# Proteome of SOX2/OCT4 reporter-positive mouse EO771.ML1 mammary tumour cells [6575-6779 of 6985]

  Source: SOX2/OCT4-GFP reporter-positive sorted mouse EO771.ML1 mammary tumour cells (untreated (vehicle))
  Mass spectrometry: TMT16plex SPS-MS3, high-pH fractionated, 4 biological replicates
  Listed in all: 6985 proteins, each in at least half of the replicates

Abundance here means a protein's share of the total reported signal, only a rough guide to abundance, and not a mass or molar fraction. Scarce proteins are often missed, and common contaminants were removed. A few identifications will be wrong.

C1galt1c1 (C1GALT1-specific chaperone 1) [Q9JMG2]: 8.9 ppm; Bace1 (Peptidase A1 domain-containing protein) [Q8C7R1]: 8.9 ppm; Zrsr2-ps1 (U2 small nuclear ribonucleoprotein auxiliary factor 35 kDa subunit-related protein 2-like) [Q64707]: 8.8 ppm; Ric1 (Guanine nucleotide exchange factor subunit RIC1) [Q69ZJ7]: 8.8 ppm; Sav1 (Protein salvador homolog 1) [Q8VEB2]: 8.8 ppm; Relb (Relb protein) [Q8K220]: 8.8 ppm; Kifc1 (Kinesin-like protein KIFC1) [Q9QWT9]: 8.8 ppm; Sgcb (Beta-sarcoglycan) [P82349]: 8.8 ppm; Fcf1 (rRNA-processing protein FCF1 homolog) [Q9CTH6]: 8.7 ppm; Klf16 (Kruppel-like factor 16) [B2RPU7]: 8.7 ppm; Ppfia2 (Liprin-alpha-2) [Q8BSS9]: 8.7 ppm; Nat9 (Alpha/beta-tubulin-N-acetyltransferase 9) [Q3UG98]: 8.7 ppm; Ankrd10 (Ankyrin repeat domain-containing protein 10) [Q99LW0]: 8.7 ppm; Mycbp (c-Myc-binding protein) [A2A7K5]: 8.6 ppm; Snapc5 (snRNA-activating protein complex subunit 5) [Q8R2K7]: 8.6 ppm; Dstyk (Dual serine/threonine and tyrosine protein kinase) [Q6XUX1]: 8.6 ppm; Gmnn (Geminin) [H3BJJ1]: 8.6 ppm; Gdap1l1 (Ganglioside-induced differentiation-associated protein 1-like 1) [Q3USC7]: 8.5 ppm; LOC280487 (DNA for type IIB intracisternal A-particle element encoding integrase and gag) [Q61709]: 8.5 ppm; Sgms1 (Phosphatidylcholine:ceramide cholinephosphotransferase 1) [Q8VCQ6]: 8.5 ppm; Usp30 (Ubiquitin carboxyl-terminal hydrolase 30) [A0A0G2JDF7]: 8.4 ppm; Mis18a (Mis18 domain-containing protein) [Q9CXR6]: 8.3 ppm; Plscr3 (Phospholipid scramblase) [Q5F283]: 8.3 ppm; Gm561 (Gene model 561, (NCBI)) [Q3V460]: 8.3 ppm; Arl6ip4 (ADP-ribosylation factor-like protein 6-interacting protein 4) [Q9JM93]: 8.3 ppm; Nme4 (Nucleoside diphosphate kinase) [Q9CS68]: 8.2 ppm; Bcor (BCL-6 corepressor) [Q8CGN4]: 8.2 ppm.
Nfyc (Nfyc protein) [Q7TPS7]: 8.2 ppm; Smurf1 (E3 ubiquitin-protein ligase) [E9Q4K9]: 8.2 ppm; Yod1 (YOD1 OTU deubiquitinating enzyme 1 homologue (S. cerevisiae)) [A4FTZ0]: 8.2 ppm; Map2k7 (Dual specificity mitogen-activated protein kinase kinase 7) [Q8CE90]: 8.2 ppm; Appl2 (Uncharacterized protein) [Q3TGG0]: 8.2 ppm; Thoc6 (THO complex subunit 6 homolog) [D3Z132]: 8.2 ppm; Slc35a4 (Probable UDP-sugar transporter protein SLC35A4) [A0A087WQH8]: 8.2 ppm; Pigk (GPI-anchor transamidase) [Q8BXX3]: 8.1 ppm; Actr1b (Beta-centractin) [Q8R5C5]: 8.1 ppm; Gpsm1 (G-protein-signaling modulator 1) [Q6IR34]: 8.1 ppm; Herpud1 (Homocysteine-inducible, endoplasmic reticulum stress-inducible, ubiquitin-like domain member 1, isoform CRA_b) [Q3TMN9]: 8.1 ppm; Cramp1 (Protein cramped-like) [Q6PG95]: 8.1 ppm; Slc25a33 (Solute carrier family 25 member 33) [Q3TZX3]: 8.1 ppm; Lyrm7 (Complex III assembly factor LYRM7) [Q9DA03]: 8.1 ppm; Trmu (Mitochondrial tRNA-specific 2-thiouridylase 1) [Q9DAT5]: 8 ppm; Ercc6 (DNA excision repair protein ERCC-6) [F8VPZ5]: 7.9 ppm; Oraov1 (ABCE maturation factor) [Q8BQU0]: 7.9 ppm; Ilvbl (2-hydroxyacyl-CoA lyase 2) [Q8BU33]: 7.9 ppm; Lin9 (Protein lin-9 homolog) [Q8C735]: 7.9 ppm; Tmem251 (Lysosomal enzyme trafficking factor) [Q3UNL7]: 7.9 ppm; Amdhd2 (N-acetylglucosamine-6-phosphate deacetylase) [F7CUP3]: 7.9 ppm; Ogfod3 (2-oxoglutarate and iron-dependent oxygenase domain-containing protein 3) [Q9D136]: 7.8 ppm; Als2 (Alsin) [Q920R0]: 7.8 ppm; 1700017B05Rik (Uncharacterized protein) [B9EKK8]: 7.8 ppm; Dbf4 (Protein DBF4 homolog A) [Q9QZ41]: 7.8 ppm; Hras (GTPase HRas) [Q61411]: 7.7 ppm; Nprl2 (GATOR1 complex protein NPRL2) [Q9WUE4]: 7.7 ppm.
Crtc3 (CREB-regulated transcription coactivator 3) [Q91X84]: 7.7 ppm; Kdm4c (Jumonji domain containing 2C) [A2BEG5]: 7.7 ppm; Pomgnt2 (Protein O-linked-mannose beta-1,4-N-acetylglucosaminyltransferase 2) [Q8BW41]: 7.7 ppm; Tcf7l2 (HMG box domain-containing protein) [Q3V1G9]: 7.7 ppm; Sgms2 (Phosphatidylcholine:ceramide cholinephosphotransferase 2) [Q9D4B1]: 7.6 ppm; Dcaf6 (DDB1- and CUL4-associated factor 6) [Q9DC22]: 7.6 ppm; Rsad2 (S-adenosylmethionine-dependent nucleotide dehydratase RSAD2) [Q8CBB9]: 7.6 ppm; Chn1 (Alpha2-chimerin) [A7VK13]: 7.6 ppm; Gfer (Sulfhydryl oxidase) [A0A3Q4EGL6]: 7.6 ppm; 9030617O03Rik (D-glutamate cyclase, mitochondrial) [E9QMK9]: 7.6 ppm; Cep41 (Centrosomal protein of 41 kDa) [Q99NF3]: 7.6 ppm; Ift81 (Intraflagellar transport protein 81 homolog) [O35594]: 7.6 ppm; Dhrs13 (Dehydrogenase/reductase SDR family member 13) [Q5SS80]: 7.6 ppm; Xiap (E3 ubiquitin-protein ligase XIAP) [Q60989]: 7.5 ppm; Jak3 (Tyrosine-protein kinase JAK3) [Q62137]: 7.5 ppm; Usp9y (Ubiquitin carboxyl-terminal hydrolase 9Y) [F8VPU6]: 7.5 ppm; Rab30 (Ras-related protein Rab-30) [Q923S9]: 7.5 ppm; Klc3 (Kinesin light chain 3) [D3Z710]: 7.5 ppm; Trerf1 (Transcriptional-regulating factor 1) [Q8BXJ2]: 7.5 ppm; Smarcd3 (SWI/SNF-related matrix-associated actin-dependent regulator of chromatin subfamily D member 3) [Q6P9Z1]: 7.5 ppm; Lsm3 (U6 snRNA-associated Sm-like protein LSm3) [P62311]: 7.5 ppm; Tprkb (EKC/KEOPS complex subunit Tprkb) [Q8QZZ7]: 7.5 ppm; Bdp1 (Transcription factor TFIIIB component B'' homolog) [Q571C7]: 7.4 ppm; Sec61a2 (Protein transport protein Sec61 subunit alpha isoform 2) [Q9JLR1]: 7.4 ppm; Mmp9 (Matrix metalloproteinase-9) [P41245]: 7.4 ppm; Snx33 (Sorting nexin-33) [Q4VAA7]: 7.4 ppm; Trim35 (E3 ubiquitin-protein ligase TRIM35) [Q8C006]: 7.4 ppm.
Htra1 (Serine protease HTRA1) [Q9R118]: 7.4 ppm; Hdac5 (Histone deacetylase) [A2AWS5]: 7.4 ppm; Slc25a28 (Mitoferrin-2) [Q8R0Z5]: 7.3 ppm; Ap5b1 (AP-5 complex subunit beta-1) [Q3TAP4]: 7.3 ppm; Klhl20 (Kelch-like protein 20) [Q8VCK5]: 7.3 ppm; Papd7 (Terminal nucleotidyltransferase 4A) [Q3U7R5]: 7.3 ppm; Cry2 (Cryptochrome-2) [Q9R194]: 7.3 ppm; Birc2 (Baculoviral IAP repeat-containing protein 2) [Q62210]: 7.3 ppm; Hs6st1 (Heparan-sulfate 6-O-sulfotransferase 1) [Q9QYK5]: 7.3 ppm; Ubac1 (Ubiquitin-associated domain-containing protein 1) [F6UMH9]: 7.2 ppm; Ten1 (CST complex subunit TEN1) [Q9D7K2]: 7.2 ppm; Kdm8 (Bifunctional peptidase and arginyl-hydroxylase JMJD5) [Q9CXT6]: 7.2 ppm; Med18 (Mediator of RNA polymerase II transcription subunit 18) [Q9CZ82]: 7.2 ppm; Ipo13 (Importin-13) [Q8K0C1]: 7.2 ppm; Crim1 (Cysteine-rich motor neuron 1 protein) [Q9JLL0]: 7.1 ppm; St3gal6 (Type 2 lactosamine alpha-2,3-sialyltransferase) [Q8VIB3]: 7.1 ppm; Mdfic (MyoD family inhibitor domain-containing protein) [A0A087WPB2]: 7.1 ppm; Pcgf5 (Polycomb group RING finger protein 5) [Q3UK78]: 7.1 ppm; Rhox7 (Reproductive homeobox on X chromosome 7) [Q4TU86]: 7.1 ppm; Zcchc14 (Zinc finger CCHC domain-containing protein 14) [Q8VIG0]: 7.1 ppm; Zfyve27 (Protrudin) [Q3TXX3]: 7 ppm; Slc39a13 (Solute carrier family 39 (Metal ion transporter), member 13) [B2RQ45]: 7 ppm; Wdr24 (GATOR2 complex protein WDR24) [Q8CFJ9]: 7 ppm; Sharpin (Sharpin) [Q91WA6]: 7 ppm; Helq (Helicase POLQ-like) [F7DCU7]: 7 ppm; Mpg (Uncharacterized protein) [Q3U1C9]: 7 ppm; Kxd1 (KxDL motif-containing protein 1) [E9QNP0]: 7 ppm.
Dab2ip (Disabled homolog 2-interacting protein) [A2AUX5]: 7 ppm; Pld2 (Phospholipase) [Q5SXG5]: 7 ppm; Ttc19 (Tetratricopeptide repeat protein 19, mitochondrial) [Q8CC21]: 7 ppm; Siae (Sialate O-acetylesterase) [P70665]: 6.9 ppm; Scamp2 (Secretory carrier-associated membrane protein) [Q3TAL2]: 6.9 ppm; Med7 (Mediator of RNA polymerase II transcription subunit 7) [Q9CZB6]: 6.9 ppm; Ap4b1 (AP complex subunit beta) [Q3TN27]: 6.9 ppm; Zbtb21 (Zinc finger and BTB domain-containing protein 21) [Q8CC25]: 6.9 ppm; ND2 (NADH-ubiquinone oxidoreductase chain 2) [A0A023J665]: 6.9 ppm; Dhrs9 (Dehydrogenase/reductase (SDR family) member 9) [Q148Q4]: 6.8 ppm; Jtb (Uncharacterized protein) [Q3UJR4]: 6.8 ppm; Rab2b (Ras-related protein Rab-2B) [P59279]: 6.8 ppm; Top1mt (DNA topoisomerase I) [B7ZNM9]: 6.8 ppm; Tmed1 (Transmembrane emp24 domain-containing protein 1) [Q3V009]: 6.8 ppm; Phlpp2 (PH domain leucine-rich repeat-containing protein phosphatase 2) [J3QM82]: 6.8 ppm; Lrig3 (Leucine-rich repeats and immunoglobulin-like domains protein 3) [Q6P1C6]: 6.8 ppm; Gm4951 (Interferon-gamma-inducible GTPase Ifgga2 protein) [Q3UED7]: 6.7 ppm; Taf10 (Transcription initiation factor TFIID subunit 10) [Q8K0H5]: 6.7 ppm; Rcor3 (REST corepressor 3) [A0A0A6YWP7]: 6.7 ppm; Ranbp6 (Ran-binding protein 6) [Q8BIV3]: 6.7 ppm; Whamm (WASP homolog-associated protein with actin, membranes and microtubules) [Q571B6]: 6.7 ppm; C1ra (Complement C1r-A subcomponent) [Q8CG16]: 6.7 ppm; Map2k6 (Protein kinase domain-containing protein) [Q3UU57]: 6.7 ppm; Polr3k (DNA-directed RNA polymerase subunit) [Q8BU05]: 6.7 ppm; Slx4ip (Protein SLX4IP) [Q9D7Y9]: 6.7 ppm; Stxbp2 (Syntaxin-binding protein 2) [F8WGM5]: 6.6 ppm; Pla2g6 (Uncharacterized protein) [Q3U613]: 6.6 ppm.
Ung (Uracil-DNA glycosylase) [A0A0G2JDS8]: 6.6 ppm; Cdc6 (Cell division control protein 6 homolog) [O89033]: 6.6 ppm; Pgm2l1 (Glucose 1,6-bisphosphate synthase) [Q8CAA7]: 6.6 ppm; Mul1 (Mitochondrial ubiquitin ligase activator of NFKB 1) [Q8VCM5]: 6.6 ppm; Ccbe1 (Collagen and calcium-binding EGF domain-containing protein 1) [Q3MI99]: 6.6 ppm; Slc27a1 (AMP-binding domain-containing protein) [Q3TN26]: 6.6 ppm; St3gal1 (CMP-N-acetylneuraminate-beta-galactosamide-alpha-2,3-sialyltransferase 1) [P54751]: 6.6 ppm; Nfu1 (NFU1 iron-sulfur cluster scaffold homolog, mitochondrial) [Q9QZ23]: 6.5 ppm; Mrm2 (rRNA methyltransferase 2, mitochondrial) [Q9CPY0]: 6.5 ppm; Slc25a32 (Mitochondrial folate transporter/carrier) [Q3T9D8]: 6.5 ppm; Esrra (Steroid hormone receptor ERR1) [O08580]: 6.5 ppm; Derl2 (Derlin-2) [Q8BNI4]: 6.5 ppm; Rcbtb2 (RCC1 and BTB domain-containing protein 2) [Q99LJ7]: 6.5 ppm; Mtmr2 (Phosphatidylinositol-3,5-bisphosphate 3-phosphatase MTMR2) [Q9Z2D1]: 6.5 ppm; Myo7a (Unconventional myosin-VIIa) [P97479]: 6.5 ppm; Vhl (von Hippel-Lindau syndrome homolog, isoform CRA_a) [Q3TTE7]: 6.5 ppm; BC052040 (cDNA sequence BC052040) [E9PWV4]: 6.4 ppm; Ei24 (Etoposide induced 2.4 mRNA) [A0A0R4J250]: 6.4 ppm; Serpinb1a (Leukocyte elastase inhibitor A) [Q9D154]: 6.4 ppm; Tob2 (Protein Tob2) [Q9JM55]: 6.4 ppm; Ammecr1 (Nuclear protein AMMECR1) [Q9JHT5]: 6.4 ppm; Taf4b (TAF4 domain-containing protein) [Q8C0S6]: 6.4 ppm; Dnaaf2 (Protein kintoun) [Q8BPI1]: 6.4 ppm; Lims2 (LIM and senescent cell antigen-like-containing domain protein 2) [Q91XD2]: 6.4 ppm; Tada2b (Transcriptional adapter) [D3Z4Z0]: 6.4 ppm; Sync (Syncoilin isoform 2) [C0LQ87]: 6.4 ppm; Kdelr1 (ER lumen protein-retaining receptor 1) [Q99JH8]: 6.4 ppm.
Ap1s2 (AP complex subunit sigma) [Q3TIV9]: 6.4 ppm; Ripk3 (Receptor-interacting serine/threonine-protein kinase 3) [E9PZP3]: 6.4 ppm; Ldb1 (LIM domain-binding protein 1) [P70662]: 6.4 ppm; Slc12a9 (Solute carrier family 12 member 9) [Q99MR3]: 6.4 ppm; Phc3 (Polyhomeotic-like protein 3) [Q8CHP6]: 6.4 ppm; Tmub2 (Transmembrane and ubiquitin-like domain-containing protein 2) [Q3V209]: 6.3 ppm; Itpkc (Inositol-trisphosphate 3-kinase C) [Q7TS72]: 6.3 ppm; Per1 (Period circadian protein homolog 1) [O35973]: 6.3 ppm; Wwp1 (E3 ubiquitin-protein ligase) [Q05CE4]: 6.3 ppm; Leng1 (Leukocyte receptor cluster member 1 homolog) [Q9DB98]: 6.3 ppm; Shprh (E3 ubiquitin-protein ligase SHPRH) [Q7TPQ3]: 6.2 ppm; Mark4 (MAP/microtubule affinity-regulating kinase 4) [Q8CIP4]: 6.2 ppm; Pax9 (Paired box protein Pax-9) [P47242]: 6.2 ppm; Tfpt (Uncharacterized protein) [Q9CRJ8]: 6.1 ppm; Trim8 (E3 ubiquitin-protein ligase TRIM8) [Q99PJ2]: 6.1 ppm; Wdr13 (WD repeat-containing protein 13) [S4R225]: 6.1 ppm; Znf639 (Zinc finger protein 639) [Q99KZ6]: 6.1 ppm; Ctdnep1 (CTD nuclear envelope phosphatase 1) [Q3TP92]: 6.1 ppm; 0610012G03Rik (RIKEN cDNA 0610012G03 gene) [A0A0J9YTR2]: 6.1 ppm; Pot1b (Protection of telomeres 1B) [H7BX60]: 6 ppm; Mthfd2l (Bifunctional methylenetetrahydrofolate dehydrogenase/cyclohydrolase 2, mitochondrial) [D3YZG8]: 6 ppm; Ap1g2 (AP-1 complex subunit gamma-like 2) [O88512]: 6 ppm; Ttc21b (Tetratricopeptide repeat protein 21B) [Q0HA38]: 6 ppm; Akr1c13 (MKIAA4014 protein) [Q571M4]: 6 ppm; Plau (Plasminogen activator, urokinase) [Q0VBA8]: 6 ppm; Tyw3 (tRNA wybutosine-synthesizing protein 3 homolog) [Q8BSA9]: 6 ppm; Zfp64 (Zinc finger protein 64) [A2AQR4]: 6 ppm.
Med22 (Mediator of RNA polymerase II transcription subunit 22) [A2ALA4]: 5.9 ppm; Pgpep1 (Pyroglutamyl-peptidase 1) [Q9ESW8]: 5.9 ppm; Akirin2 (Akirin-2) [B1AXD8]: 5.9 ppm; Cdr2 (Uncharacterized protein) [Q3TAP7]: 5.9 ppm; Ercc1 (DNA excision repair protein ERCC-1) [P07903]: 5.9 ppm; Sec14l2 (SEC14-like protein 2) [Q99J08]: 5.9 ppm; Dpy19l3 (Protein C-mannosyl-transferase DPY19L3) [Q71B07]: 5.9 ppm; Cdkn2aipnl (CDKN2AIP N-terminal-like protein) [Q9D211]: 5.9 ppm; Arhgap19 (Rho GTPase-activating protein 19) [E9Q4T1]: 5.9 ppm; Slc25a14 (Brain mitochondrial carrier protein long-inserted form) [Q8CJ23]: 5.8 ppm; Mettl25 (Probable methyltransferase-like protein 25) [Q6NXH8]: 5.8 ppm; Kctd20 (Kctd20 protein) [Q80ZU2]: 5.8 ppm; Stat5a (Signal transducer and activator of transcription) [B2C3G8]: 5.8 ppm; Styk1 (Tyrosine-protein kinase STYK1) [Q6J9G1]: 5.8 ppm; Enkd1 (Enkurin domain-containing protein 1) [Q7TSV9]: 5.7 ppm; Rab13 (Ras-related protein Rab-13) [Q9DD03]: 5.7 ppm.